Prss50 Probable threonine protease PRSS50, Mus musculus

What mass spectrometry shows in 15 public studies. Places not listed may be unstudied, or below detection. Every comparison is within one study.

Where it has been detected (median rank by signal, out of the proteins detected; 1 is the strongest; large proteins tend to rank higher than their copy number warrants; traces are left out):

• sperm  no. 930 of 4200 (3 studies, 290 to 1200)
• testis  no. 1400 of 5900 (7 studies, 690 to 1800)
• round spermatids  no. 1800 of 6100 (2 studies, 1600 to 2000)
• spermatocytes  no. 2100 of 7000 (1 study)

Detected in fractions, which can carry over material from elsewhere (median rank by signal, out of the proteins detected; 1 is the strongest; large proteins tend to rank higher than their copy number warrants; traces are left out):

• leptotene/zygotene spermatocytes, chromatin  no. 280 of 1700 (1 study)
• pachytene/diplotene/diakinesis spermatocytes, chromatin  no. 410 of 2000 (1 study)

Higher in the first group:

• sorted male germ cells from mouse testis; zygotene vs leptotene spermatocytes: 4.2-fold (n=3)

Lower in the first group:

• Lin-negative leukemia stem cells sorted from spleens of leukemic mice; Slc6a6 (TauT) knockout vs wild type: 2-fold (n=5)
• sorted male germ cells from mouse testis; early diplotene vs late pachytene spermatocytes: 1.6-fold (n=3)
• testes of adult mice; Mov10l1 conditional knockout vs littermate control: 1.8-fold (n=5)
• testis of six-week-old male C57 mice; NHWD870 (4 mg/kg, 3 weeks) vs untreated: 1.3-fold (n=3)